== Uncharacterized protein (Amuc_0362) in Akkermansia muciniphila ==

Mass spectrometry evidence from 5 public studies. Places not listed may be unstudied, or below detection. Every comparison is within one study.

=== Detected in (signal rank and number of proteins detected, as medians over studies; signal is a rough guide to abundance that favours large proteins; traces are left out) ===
* cultured cells: rank 48 of 710 (3 studies, 17 to 320)
* feces (Mus musculus with Bacteroides caecimuris with Akkermansia muciniphila): rank 1400 of 3900 (1 study)

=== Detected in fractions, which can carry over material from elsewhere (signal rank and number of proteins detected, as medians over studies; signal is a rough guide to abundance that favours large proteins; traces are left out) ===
* cultured cells, EV-free supernatant: rank 45 of 1000 (1 study)

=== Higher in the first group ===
* added Akkermansia muciniphila vs Bacteroides caecimuris alone, in control mice — feces of gnotobiotic mice colonized with Bacteroides caecimuris — quantified only in wild type, +Akkermansia (n=6)
* added Akkermansia muciniphila vs Bacteroides caecimuris alone, in Hsp60-deleted mice — feces of gnotobiotic mice colonized with Bacteroides caecimuris — quantified only in Hsp60 deletion, +Akkermansia (n=6)

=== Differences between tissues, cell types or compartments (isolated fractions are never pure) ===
* extracellular vesicles vs EV-free supernatant — secreted fractions of Akkermansia muciniphila culture medium — 22-fold lower (n=3)